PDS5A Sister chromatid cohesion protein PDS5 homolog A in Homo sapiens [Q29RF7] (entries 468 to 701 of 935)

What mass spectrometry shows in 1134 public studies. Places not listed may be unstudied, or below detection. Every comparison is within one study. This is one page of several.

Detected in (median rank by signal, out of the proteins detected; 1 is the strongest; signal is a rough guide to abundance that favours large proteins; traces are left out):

- cortical organoids  rank 1800 of 4900 (4 studies, 1400 to 2100)
- HFE cells  rank 1100 of 1700 (1 study)
- SK-MEL-239 cells  rank 1800 of 4700 (1 study)
- keratinocytes  rank 1700 of 4200 (3 studies, 1200 to 2800)
- ACH-3P cells  rank 1300 of 2600 (1 study)
- intracellular in epithelial cells (Pseudomonas aeruginosa with Homo sapiens)  rank 1700 of 4200 (1 study)
- THP-1 macrophages  rank 1900 of 5200 (6 studies, 370 to 2900)
- skull  rank 1900 of 5100 (1 study)
- neutrophils  rank 1400 of 3000 (4 studies, 470 to 2300)
- SCC61 cells  rank 1500 of 3300 (1 study)
- NUGC cells  rank 1200 of 2200 (1 study)
- SK-N-BE(2)-C cells  rank 1800 of 4700 (1 study)
- monocytes  rank 1400 of 3000 (3 studies, 1200 to 1600)
- HUVEC  rank 2100 of 6500 (5 studies, 620 to 2700)
- pancreatic stellate cells  rank 1700 of 4200 (1 study)
- ovarian carcinoma  rank 1800 of 4400 (1 study)
- skull bone marrow  rank 1800 of 4300 (1 study)
- Caki-1 cells  rank 1500 of 3400 (1 study)
- OE33 cells  rank 1800 of 4600 (2 studies, 1500 to 2100)
- CD8+ T cell clones  rank 1400 of 2800 (1 study)
- BxPC-3 cells  rank 1600 of 3300 (3 studies, 1400 to 1600)
- A431 cells  rank 2400 of 7900 (3 studies, 2000 to 2500)
- dermal lymphatic endothelial cells  rank 1800 of 4600 (1 study)
- BLM cells  rank 2400 of 7700 (1 study)
- SK-BR-3 cells  rank 2000 of 5600 (3 studies, 200 to 2000)
- hCMEC/D3 cells  rank 2000 of 5500 (2 studies, 1900 to 2100)
- podocytes  rank 1400 of 2700 (2 studies)
- colorectal tumor  rank 1900 of 5100 (4 studies, 1800 to 3500)
- iPSC-derived cardioids  rank 1800 of 4600 (1 study)
- brain microvascular endothelial cells  rank 1900 of 4900 (5 studies, 1500 to 2600)
- iPSC-derived podocytes  rank 1600 of 3400 (1 study)
- teratoma  rank 1600 of 3400 (1 study)
- iPSC-derived midbrain progenitor cells  rank 2200 of 6700 (1 study)
- midbrain organoids  rank 2200 of 6300 (1 study)
- macrophages  rank 1700 of 3900 (1 study)
- intermediate monocytes  rank 1800 of 4100 (1 study)
- epithelial cells  rank 1500 of 2900 (1 study)
- skin fibroblasts  rank 1900 of 4500 (5 studies, 1100 to 4000)
- patient-derived glioblastoma cells  rank 1800 of 4100 (1 study)
- RD cells (Homo sapiens with Enterovirus A71)  rank 1400 of 2600 (1 study)
- HGEK-16 gingival keratinocytes  rank 1600 of 3100 (1 study)
- pluripotent stem cells  rank 2200 of 5600 (1 study)
- SK-MEL-2 cells  rank 2300 of 6600 (1 study)
- HepG2 cells  rank 2200 of 5800 (21 studies, middle half 1400 to 2700)
- PL45 cells  rank 1400 of 2500 (1 study)
- SK-MEL-147 cells  rank 2600 of 8000 (1 study)
- LS174T cells  rank 2000 of 4700 (2 studies, 1600 to 2300)
- BE(2)-C cells  rank 2100 of 5400 (2 studies, 1700 to 2600)
- differentiated neural progenitor cells  rank 2200 of 5900 (1 study)
- kidney cortex  rank 2300 of 6200 (1 study)
- cortical plate  rank 1500 of 2600 (1 study)
- iPSC-derived cortical neurons  rank 2200 of 5500 (2 studies, 2000 to 2400)
- adipose tissue mast cells  rank 1600 of 3000 (1 study)
- A549-ACE2 cells (Homo sapiens with Severe acute respiratory syndrome-related coronavirus)  rank 2200 of 5700 (1 study)
- head and neck squamous cell carcinoma tumor  rank 2900 of 9200 (1 study)
- neural stem cell spheroids  rank 1500 of 2600 (1 study)
- Caki-2 cells  rank 1700 of 3300 (1 study)
- umbilical vein endothelial cells  rank 2200 of 5400 (3 studies, 1400 to 3300)
- HGEK-16 gingival keratinocytes (Homo sapiens with Aggregatibacter aphrophilus with Aggregatibacter actinomycetemcomitans)  rank 1700 of 3300 (1 study)
- AMO-1 cells  rank 2200 of 5300 (1 study)
- aortic smooth muscle cells  rank 2200 of 5300 (1 study)
- HPDE cells  rank 1500 of 2500 (1 study)
- HK-2 cells  rank 2100 of 4600 (2 studies)
- hTERT-BJ-5ta fibroblasts  rank 1500 of 2300 (1 study)
- A431/CCKBR cells  rank 1800 of 3500 (1 study)
- UMRC-2 cells  rank 1500 of 2400 (1 study)
- myoblasts  rank 1400 of 2000 (1 study)
- hTERT RPE-1 cells  rank 2600 of 7100 (3 studies, 700 to 2700)
- lung tumor  rank 2100 of 4700 (5 studies, 1000 to 3400)
- circulating osteoprogenitor cells  rank 1700 of 2900 (1 study)
- AGS cells  rank 2300 of 5300 (3 studies, 1700 to 2300)
- HSC-6 cells  rank 1800 of 3200 (1 study)
- BeWo b30 cells  rank 2000 of 4000 (1 study)
- esophageal epithelium  rank 1600 of 2500 (1 study)
- skin mast cells  rank 1700 of 2900 (1 study)
- H1944 cells  rank 1600 of 2700 (1 study)
- bronchial epithelial cells  rank 1900 of 3600 (2 studies, 1100 to 2700)
- kidney organoids  rank 1900 of 3800 (2 studies, 1700 to 2200)
- NCI-H838 cells  rank 1800 of 3100 (1 study)
- ACHN cells  rank 1800 of 3400 (1 study)
- breast tumor  rank 2100 of 4400 (6 studies, 1800 to 2900)
- brainstem organoids  rank 1700 of 3000 (1 study)
- hepatocytes  rank 2300 of 5200 (2 studies, 1800 to 2700)
- colon mucosa  rank 2100 of 4200 (3 studies, 1800 to 2300)
- WM-266-4 cells  rank 1600 of 2500 (1 study)
- monocyte-derived macrophages  rank 2400 of 5700 (6 studies, 1900 to 3200)
- iPSC-derived cardiomyocyte differentiation culture  rank 2100 of 4400 (1 study)
- IGROV1 cells  rank 2300 of 5200 (1 study)
- iPSC-derived dopaminergic neurons  rank 3000 of 8800 (1 study)
- pancreatic cancer cell lines  rank 1900 of 3500 (1 study)
- breast  rank 2700 of 6600 (2 studies, 990 to 4300)
- H1792 cells  rank 1800 of 2900 (1 study)
- cerebellum  rank 2000 of 3900 (1 study)
- Hs 578T cells  rank 2500 of 5600 (2 studies, 1500 to 3400)
- HGEK-16 gingival keratinocytes (Homo sapiens with Aggregatibacter aphrophilus)  rank 1900 of 3300 (1 study)
- intestinal epithelial cell monolayers  rank 2400 of 5500 (1 study)
- placental villi (Homo sapiens with Zika virus)  rank 1900 of 3200 (1 study)
- HFF-1 cells  rank 2400 of 5400 (3 studies, 1600 to 3100)
- VL-17A cells  rank 2600 of 6100 (1 study)
- SUIT-2 cells  rank 1700 of 2500 (1 study)
- granulosa cells  rank 2400 of 5200 (2 studies, 1600 to 3200)
- lung microvascular endothelial cells  rank 2300 of 4600 (1 study)
- RMG-1 cells  rank 1700 of 2500 (1 study)
- iPSC-derived astrocytes  rank 2800 of 6800 (4 studies, 2100 to 3700)
- frontal lobe  rank 1800 of 3000 (1 study)
- synovial fibroblasts  rank 2600 of 6000 (1 study)
- H226 cells  rank 1900 of 3100 (1 study)
- bone marrow mesenchymal stromal cells  rank 2600 of 5800 (1 study)
- hepatic stellate cells  rank 2700 of 6400 (1 study)
- pancreas  rank 2700 of 6300 (2 studies, 2200 to 3200)
- iPSC-derived cardiomyocytes  rank 2800 of 6400 (4 studies, 1300 to 4000)
- JHOC-5 cells  rank 2900 of 6900 (2 studies, 2700 to 3100)
- MUTZ-3 cells  rank 2200 of 4200 (1 study)
- HGEK-16 gingival keratinocytes (Homo sapiens with Aggregatibacter actinomycetemcomitans)  rank 2000 of 3300 (1 study)
- liver  rank 2500 of 5100 (9 studies, middle half 2300 to 3300)
- intestinal organoid monolayers (Homo sapiens with microbial community)  rank 2800 of 6300 (1 study)
- mature monocyte-derived dendritic cells  rank 2200 of 3800 (1 study)
- KGN cells  rank 2300 of 4100 (3 studies, 2200 to 3000)
- skin  rank 2500 of 5000 (4 studies, 1600 to 3500)
- NCH82 cells  rank 1800 of 2600 (1 study)
- glioblastoma primary cells  rank 2000 of 3200 (1 study)
- placental villi  rank 2000 of 3200 (1 study)
- LPS141 cells  rank 2900 of 6600 (1 study)
- pancreatic islets  rank 2700 of 5800 (2 studies, 2200 to 3200)
- IMR-32 cells  rank 2000 of 3200 (1 study)
- high-grade glioma  rank 2400 of 4600 (1 study)
- trophectoderm stem cells  rank 2000 of 3000 (1 study)
- hematopoietic stem cells  rank 2100 of 3500 (1 study)
- cholangiocytes  rank 3200 of 7500 (1 study)
- CaOV3 cells  rank 2600 of 5000 (1 study)
- exocrine pancreas parenchyma  rank 2800 of 5900 (1 study)
- SeAx cells  rank 2200 of 3500 (1 study)
- stem cell-derived islets  rank 2500 of 4700 (1 study)
- articular chondrocytes  rank 3200 of 7200 (1 study)
- exocrine pancreas  rank 2800 of 5800 (2 studies, 2600 to 3100)
- pheochromocytoma cells  rank 2300 of 3600 (1 study)
- NIH:OVCAR-3 cells  rank 2700 of 4900 (1 study)
- heart left ventricle  rank 3100 of 6800 (2 studies, 2600 to 3600)
- iPSC-derived endothelial cells  rank 3100 of 6700 (1 study)
- Huh7 xenograft tumor (Homo sapiens with Mus musculus)  rank 2500 of 4400 (1 study)
- bronchial epithelial cells (Homo sapiens with Severe acute respiratory syndrome coronavirus 2)  rank 2800 of 5400 (1 study)
- skin organoid epidermis  rank 3200 of 7100 (1 study)
- imBMEP-A cells  rank 2300 of 3500 (1 study)
- bronchial epithelial cells (Homo sapiens with Severe acute respiratory syndrome-related coronavirus)  rank 2800 of 5400 (1 study)
- iPSC-derived neurons  rank 3200 of 6800 (6 studies, 710 to 4700)
- SCC-25 cells  rank 2200 of 3300 (1 study)
- dermal fibroblasts  rank 3000 of 5900 (5 studies, 190 to 3900)
- dental pulp stem cells  rank 2600 of 4400 (1 study)
- kidney tubules  rank 2800 of 5000 (1 study)
- mature monocyte-derived dendritic cells (Homo sapiens with human herpesvirus 2)  rank 2400 of 3800 (1 study)
- microglia  rank 3300 of 7200 (1 study)
- LGG275 astrocytoma cells  rank 2900 of 5300 (1 study)
- stem cell-derived cardiomyocyte aggregates  rank 2500 of 4000 (1 study)
- coronary artery endothelial cells  rank 2800 of 4800 (1 study)
- monocyte-derived mature dendritic cells  rank 2600 of 3900 (1 study)
- transplanted colon organoids  rank 2800 of 4700 (1 study)
- cardiac organoids  rank 2900 of 5000 (2 studies, 2300 to 3600)
- kidney  rank 3100 of 5400 (2 studies, 2600 to 3500)
- endometrium  rank 2600 of 4000 (1 study)
- SNU-387 cells  rank 3300 of 6300 (2 studies, 3300 to 3400)
- colon  rank 2800 of 4400 (4 studies, 2000 to 2900)
- monocyte-derived mature dendritic cells (Homo sapiens with Human alphaherpesvirus 2)  rank 2600 of 3900 (1 study)
- lung adenocarcinoma cells  rank 3600 of 7100 (2 studies, 1200 to 5900)
- subcutaneous adipose tissue  rank 2700 of 3900 (1 study)
- liver metastasis  rank 3600 of 7000 (1 study)
- thyroid gland  rank 2700 of 4000 (1 study)
- pancreatic stroma  rank 3100 of 5300 (1 study)
- colorectal adenoma  rank 3100 of 5200 (2 studies, 3000 to 3200)
- brain  rank 3400 of 6300 (1 study)
- OVSAHO cells  rank 3000 of 5000 (1 study)
- HCC1937 cells  rank 2800 of 4100 (1 study)
- thoracic aorta  rank 3700 of 6800 (1 study)
- limbal epithelial stem cells  rank 2900 of 4100 (1 study)
- nasal epithelium ALI culture  rank 3000 of 4300 (1 study)
- white matter  rank 3800 of 6900 (1 study)
- IMR-90 cells  rank 4000 of 7500 (1 study)
- urinary bladder  rank 3100 of 4600 (1 study)
- soleus muscle  rank 3500 of 5800 (1 study)
- adrenal gland  rank 3900 of 6900 (2 studies, 3700 to 4000)
- oral squamous cell carcinoma  rank 3200 of 4600 (1 study)
- myocardium  rank 3600 of 6000 (1 study)
- colon goblet cells  rank 4100 of 6800 (1 study)
- proximal tubular epithelial cells  rank 4300 of 6400 (1 study)
- prefrontal cortex  rank 5100 of 8500 (1 study)
- jejunal enteroids  rank 4600 of 6700 (1 study)

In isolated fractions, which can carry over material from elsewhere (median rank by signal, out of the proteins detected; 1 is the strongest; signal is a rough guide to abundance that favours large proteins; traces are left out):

- KBM-7 cells, chromatin  rank 87 of 3200 (1 study)
- Huh7 cells, nucleus  rank 110 of 4200 (1 study)
- REH cells, nucleus  rank 81 of 1400 (1 study)
- fibroblasts, nucleus  rank 240 of 6600 (1 study)
- fibroblasts, nucleus (Homo sapiens with Murine respirovirus)  rank 240 of 6600 (1 study)
- HAP1 cells, nucleus  rank 160 of 2400 (1 study)
- pancreatic cancer cell lines, nucleus  rank 190 of 2800 (1 study)
- RPE1 cells, chromatin  rank 270 of 4600 (1 study)
- HEK293 cells, polysome fractions 11-20  rank 190 of 2300 (1 study)
- HCT116 cells, nucleoli  rank 180 of 970 (1 study)
- HEK293 cells, chromatin  rank 390 of 4500 (1 study)
- Jurkat cells, nucleus  rank 260 of 1900 (1 study)
- K562 cells, NP-40-soluble fraction  rank 440 of 5400 (1 study)
- SU-DHL-5 cells, chromatin  rank 350 of 3400 (1 study)
- SHEP21N cells, membranes  rank 360 of 3200 (1 study)
- MDA-MB-231 cells, perchloric acid-soluble fraction  rank 150 of 540 (1 study)
- naive pluripotent stem cells, chromatin  rank 490 of 5600 (1 study)
- HEK293 cells, polysome fractions 9-10  rank 360 of 2900 (1 study)
- PC-3 cells, extracellular vesicles  rank 400 of 3600 (1 study)
- BEAS-2B cells, nucleus  rank 410 of 3600 (1 study)
- HEK293F cells, nucleus  rank 510 of 5100 (1 study)
- SK-BR-3 cells, membranes  rank 370 of 2500 (1 study)
- U2OS cells, mitochondria  rank 350 of 2100 (1 study)
- KOPN-8 cells, cell surface  rank 360 of 2100 (1 study)
- HCT116 cells, nucleus  rank 460 of 3100 (4 studies, 95 to 720)
- BV-173 cells, cell surface  rank 430 of 2500 (1 study)
- BEL-1 cells, cell surface  rank 420 of 2300 (1 study)
- PNT2 cells, membranes  rank 500 of 3000 (1 study)
- LAPC-4 cells, extracellular vesicles  rank 700 of 5600 (1 study)
- Huh7 cells, cytoplasm  rank 730 of 5700 (1 study)
- LNCaP cells, extracellular vesicles  rank 600 of 3800 (1 study)
- plasma cells, cell surface  rank 580 of 3500 (1 study)
- keratinocytes, integrin adhesion complexes  rank 380 of 1500 (1 study)
- RS4;11 cells, cell surface  rank 540 of 2600 (1 study)
- MDA-MB-231 cells, mitochondria  rank 490 of 2100 (1 study)
- MDA-MB-231 cells, nucleus  rank 760 of 4600 (1 study)
- HL-60 cells, nucleus  rank 480 of 1900 (1 study)
- HEK293T cells, gel filtration complex fractions  rank 440 of 1500 (1 study)
- HEK293F cells, sucrose cushion pellet  rank 510 of 2000 (1 study)
- REH cells, cell surface  rank 540 of 2300 (1 study)
- Jurkat cells, extracellular vesicles  rank 690 of 3600 (1 study)
- SEM cells, cell surface  rank 590 of 2400 (1 study)
- SUP-B15 cells, cell surface  rank 590 of 2300 (1 study)
- AMO-1 cells, cell surface  rank 670 of 3000 (2 studies, 530 to 810)
- HEK293 cells, soluble fraction  rank 810 of 4300 (1 study)
- ARH-77 cells, cell surface  rank 620 of 2500 (1 study)
- BLaER1 cells, chromatin  rank 860 of 4800 (1 study)
- HEK293T cells, extracellular vesicles  rank 860 of 4200 (1 study)
- U2OS cells, nucleus  rank 740 of 3100 (1 study)